Spliceosome associated factor 3, U4/U6 recycling protein (Sart3), Mus musculus (entries 1 to 188 of 376)

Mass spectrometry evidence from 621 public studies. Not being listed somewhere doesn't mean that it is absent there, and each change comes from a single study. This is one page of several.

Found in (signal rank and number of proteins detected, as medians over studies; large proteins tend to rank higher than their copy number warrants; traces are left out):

• activated CD4+ T cells [#290 of 4600 (2 studies, 280 to 300)]
• naive CD4+ T cells [#300 of 3500 (4 studies, 240 to 880)]
• NSC-34 cells [#420 of 6300 (1 study)]
• lymph node T cells [#460 of 7000 (1 study)]
• spleen B cells [#460 of 5900 (2 studies, 440 to 480)]
• B cells [#490 of 6000 (3 studies, 440 to 660)]
• embryo head [#610 of 7400 (1 study)]
• spermatogonia [#550 of 5900 (2 studies, 360 to 740)]
• late 1-cell embryo [#530 of 5200 (2 studies, 420 to 640)]
• spermatocytes [#620 of 7000 (1 study)]
• ML-1 cells [#620 of 7000 (1 study)]
• thymus [#670 of 7800 (3 studies, 520 to 1500)]
• mini-oocytes [#600 of 6000 (1 study)]
• B16 cells [#600 of 5600 (1 study)]
• activated B cells [#710 of 7800 (2 studies, 610 to 810)]
• alveolar type 2 cells [#490 of 3700 (1 study)]
• MII oocytes [#510 of 3800 (4 studies, 390 to 580)]
• naive CD8+ T cells [#590 of 4700 (2 studies, 540 to 640)]
• late 2-cell embryo [#640 of 5200 (2 studies, 480 to 790)]
• anterior presomitic mesoderm [#790 of 7500 (1 study)]
• posterior presomitic mesoderm [#800 of 7400 (1 study)]
• lung fibroblasts [#790 of 7100 (1 study)]
• MH22a cells [#740 of 6300 (1 study)]
• Th2 cells [#790 of 7200 (2 studies, 660 to 920)]
• LLC cells [#700 of 5500 (1 study)]
• somites [#830 of 7500 (1 study)]
• spinal cord stem cell cultures [#680 of 4900 (1 study)]
• T cells [#690 of 5100 (4 studies, 510 to 1600)]
• embryo [#720 of 5400 (2 studies, 540 to 890)]
• N9 microglia [#780 of 6300 (1 study)]
• mIMCD-3 cells [#700 of 5100 (2 studies, 620 to 790)]
• cortical neurons (Mus musculus with West Nile virus) [#690 of 4800 (1 study)]
• neocortex [#720 of 5100 (1 study)]
• forebrain excitatory neurons [#700 of 4700 (1 study)]
• kidney medullary cells [#680 of 4200 (1 study)]
• liver endothelial cells [#670 of 4100 (1 study)]
• CD4+ T cells [#820 of 6100 (9 studies, middle half 690 to 1200)]
• dentate gyrus granule cell layer [#650 of 3700 (1 study)]
• bone marrow pro/pre-B cells [#690 of 4200 (1 study)]
• cortical astrocytes [#880 of 6500 (1 study)]
• induced regulatory T cells [#670 of 3800 (1 study)]
• B16-F10 cells [#940 of 7400 (1 study)]
• glomeruli [#1100 of 9700 (1 study)]
• liver sinusoidal endothelial cells [#910 of 6500 (1 study)]
• KP-1 cells [#690 of 3600 (1 study)]
• blood progenitor cells [#1000 of 8300 (1 study)]
• forebrain [#1000 of 7600 (1 study)]
• head [#920 of 5800 (1 study)]
• blastocyst [#790 of 4300 (4 studies, 730 to 880)]
• oocytes [#650 of 2800 (6 studies, 370 to 1400)]
• spleen T cells [#720 of 3300 (1 study)]
• inhibitory forebrain neurons [#770 of 3800 (1 study)]
• activated splenocytes [#890 of 5000 (1 study)]
• MEF cells [#900 of 5100 (1 study)]
• podocytes [#930 of 5500 (2 studies, 690 to 1200)]
• MutuDC cells [#1000 of 6400 (1 study)]
• E0771 cells [#1000 of 6000 (1 study)]
• preMegE bone marrow progenitors [#840 of 4200 (1 study)]
• full-grown oocytes [#730 of 3200 (2 studies, 570 to 890)]
• spinal cord neural stem cells [#950 of 5400 (1 study)]
• fibroblasts [#1100 of 6400 (2 studies, 1000 to 1100)]
• germinal vesicle oocytes [#810 of 3800 (2 studies, 680 to 950)]
• neural retina [#1100 of 6200 (2 studies, 990 to 1100)]
• muscle satellite cells [#700 of 2700 (1 study)]
• round spermatids [#1100 of 6100 (2 studies, 730 to 1400)]
• marginal zone B cells [#960 of 4900 (1 study)]
• immortalized macrophages [#960 of 4900 (1 study)]
• dorsal root ganglion macrophages [#590 of 1900 (1 study)]
• splenic marginal zone B cells [#960 of 4900 (1 study)]
• KPK cells [#830 of 3700 (1 study)]
• LM3 cells [#1000 of 5800 (1 study)]
• neural progenitor cells [#970 of 4600 (2 studies, 870 to 1100)]
• 1-cell embryo [#650 of 2000 (2 studies, 610 to 690)]
• gastruloids [#1000 of 5000 (1 study)]
• preCFU-E bone marrow progenitors [#980 of 4400 (1 study)]
• CLU177 cells [#940 of 4100 (1 study)]
• lung adenocarcinoma cells [#1100 of 5500 (1 study)]
• leukemia stem cells [#1200 of 6100 (2 studies, 1000 to 1300)]
• splenic CD4+ T cells [#610 of 1700 (1 study)]
• lung tumor [#1100 of 5000 (2 studies, 490 to 1600)]
• lineage-negative bone marrow cells [#950 of 4000 (1 study)]
• ovary [#1300 of 6900 (2 studies, 970 to 1500)]
• tail tendon [#740 of 2300 (1 study)]
• Th17 cells [#1000 of 4600 (2 studies, 700 to 1400)]
• dendritic cells [#360 of 560 (1 study)]
• microglia [#1200 of 5600 (10 studies, middle half 820 to 1500)]
• retinal progenitor cells [#1100 of 4700 (1 study)]
• cytotoxic T cells [#1300 of 6600 (5 studies, 1200 to 1300)]
• spleen [#1200 of 6300 (12 studies, middle half 1000 to 1700)]
• glomerular endothelial cells [#1000 of 4000 (1 study)]
• 2-cell embryo [#680 of 1800 (2 studies, 660 to 700)]
• CD8+ T cells [#1300 of 6500 (15 studies, middle half 850 to 1500)]
• midbrain [#1100 of 5100 (1 study)]
• mesangial cells [#950 of 3500 (1 study)]
• embryonic stem cells [#1100 of 5000 (25 studies, middle half 950 to 1400)]
• colon epithelium (Mus musculus with Citrobacter rodentium) [#1300 of 6300 (1 study)]
• pluripotent stem cells [#1400 of 7000 (1 study)]
• 4-cell embryo [#680 of 1700 (4 studies, 630 to 850)]
• spinal cord macrophages [#1500 of 8400 (1 study)]
• AML cells [#1200 of 5600 (1 study)]
• cardiac outflow tract [#1300 of 6200 (1 study)]
• metaphase II oocytes [#680 of 1600 (1 study)]
• peritoneal exudate cells [#1200 of 4700 (1 study)]
• cancer-associated fibroblasts [#1300 of 5500 (1 study)]
• 8-cell embryo [#750 of 1900 (4 studies, 620 to 860)]
• natural killer cells [#1200 of 4600 (2 studies, 830 to 1500)]
• pancreatic cancer cells [#1500 of 7100 (1 study)]
• type II pneumocytes [#700 of 1600 (1 study)]
• skin fibroblasts [#1300 of 5400 (1 study)]
• morula [#860 of 2400 (4 studies, 740 to 2200)]
• hematopoietic stem cells [#1200 of 4900 (2 studies, 690 to 1800)]
• muscle stem cells [#1300 of 5900 (2 studies, 1200 to 1500)]
• paw skin [#1500 of 6900 (2 studies, 420 to 2500)]
• thalamus [#1700 of 8800 (1 study)]
• cortical cultures (Mus musculus with Human alphaherpesvirus 1) [#1100 of 4100 (1 study)]
• neural stem cells [#1100 of 3600 (4 studies, 970 to 1700)]
• RAW264.7 cells [#1300 of 5100 (4 studies, 870 to 1500)]
• cortical GFP-negative cells [#1100 of 3900 (2 studies, 950 to 1300)]
• T-cell blasts [#1200 of 4100 (1 study)]
• retina [#1000 of 3100 (15 studies, middle half 890 to 1400)]
• neuroblastoma tumor [#1700 of 8200 (2 studies, 1500 to 1900)]
• BMA3.1A7 cells [#1400 of 5500 (1 study)]
• MPC3 cells [#960 of 2500 (1 study)]
• embryonic fibroblasts [#1400 of 5300 (24 studies, middle half 1000 to 1900)]
• C2C12 cells [#1500 of 6100 (2 studies, 1300 to 1700)]
• bone marrow neutrophils [#1200 of 4000 (3 studies, 1100 to 2200)]
• Neuro-2a cells [#1600 of 6900 (3 studies, 1400 to 1800)]
• preosteoclasts [#1500 of 5600 (1 study)]
• lung tumor-derived cells [#840 of 1800 (1 study)]
• IMG microglial cells [#1700 of 7700 (2 studies, 1600 to 1800)]
• bEnd.3 cells [#1400 of 5300 (2 studies, 1400 to 1500)]
• embryonic cerebral cortex [#1600 of 6200 (2 studies, 1200 to 1900)]
• cortical neurons [#1500 of 5500 (7 studies, 710 to 3000)]
• immortalized bone marrow-derived macrophages [#1300 of 4400 (5 studies, 980 to 1900)]
• diaphragm [#1600 of 6100 (1 study)]
• pre-B cells [#1100 of 3000 (2 studies)]
• colon epithelial cells [#1500 of 5800 (4 studies, 1000 to 2000)]
• BV-2 cells [#1600 of 6000 (5 studies, 1400 to 2200)]
• peritoneal mast cells [#1400 of 4700 (1 study)]
• bone marrow [#1600 of 6200 (3 studies, 1100 to 2400)]
• blood basophils [#1200 of 3700 (1 study)]
• heart left ventricle [#1500 of 5000 (3 studies, 1400 to 1500)]
• J774A.1 cells [#1600 of 5900 (1 study)]
• NIH-3T3 cells [#1400 of 4900 (7 studies, 980 to 1800)]
• nucleus pulposus [#1400 of 4300 (1 study)]
• kidney glomerulus [#2000 of 8800 (1 study)]
• cortical cultures [#1100 of 2700 (2 studies, 730 to 1400)]
• iKras PDAC cells [#1500 of 5100 (1 study)]
• mammary tumor cells [#1100 of 2700 (1 study)]
• bone marrow monocytes [#1400 of 4100 (1 study)]
• CGR8 cells [#1700 of 6000 (1 study)]
• Pfa1 embryonic fibroblasts [#1100 of 2800 (1 study)]
• hippocampal CA pyramidal cell layer [#1300 of 3800 (1 study)]
• large intestine [#1900 of 7300 (1 study)]
• forearm bone [#1800 of 6400 (1 study)]
• Hoxb8-FL cells [#1100 of 2600 (1 study)]
• kidney abscess (Mus musculus with Staphylococcus aureus) [#1000 of 2100 (1 study)]
• GT1-7 cells [#1400 of 3700 (1 study)]
• reprogrammed hepatocytes [#1400 of 3800 (1 study)]
• intestinal organoids [#1500 of 4600 (3 studies, 1300 to 2900)]
• testis [#1700 of 5500 (8 studies, middle half 1200 to 1800)]
• striatum [#1800 of 6100 (6 studies, 1100 to 3000)]
• tenocytes [#1800 of 6200 (1 study)]
• cultured microglia [#1900 of 7000 (1 study)]
• Ba/F3 cells [#1600 of 4900 (3 studies, 1400 to 1600)]
• pancreatic epithelial cells [#1700 of 5400 (1 study)]
• mast cells [#1800 of 6600 (1 study)]
• bone marrow-derived macrophages [#1700 of 5600 (10 studies, middle half 1400 to 2000)]
• jejunum [#1700 of 5400 (3 studies, 1400 to 2700)]
• Pfa1 cells [#1500 of 4100 (1 study)]
• femur [#1800 of 6200 (1 study)]
• cortical projection neurons [#880 of 1400 (1 study)]
• EpH4 cells [#980 of 1800 (1 study)]
• pancreatic islets [#2000 of 7200 (4 studies, 1600 to 2000)]
• pelvis [#1800 of 6100 (1 study)]
• primary myoblasts [#1700 of 5000 (2 studies, 1100 to 2200)]
• cortical thymic epithelial cells [#1300 of 2900 (1 study)]
• lung neutrophils [#1500 of 4000 (2 studies, 1300 to 1800)]
• back skin [#1500 of 3600 (1 study)]
• hepatocytes [#2000 of 6600 (3 studies, 1700 to 2800)]
• AML12 cells [#1600 of 4100 (3 studies, 1200 to 1700)]
• small cell lung cancer cells [#1900 of 5700 (1 study)]
• oocytes and preimplantation embryos [#1300 of 2600 (1 study)]
• MIN6 cells [#1800 of 5600 (2 studies, 1500 to 2200)]
• γδT17 cells [#1900 of 6100 (1 study)]
• bone marrow inflammatory monocytes [#2000 of 6700 (1 study)]
• C2C12 myotubes [#1500 of 3800 (3 studies, 1200 to 2200)]
• skin [#1800 of 5400 (2 studies, 1600 to 2000)]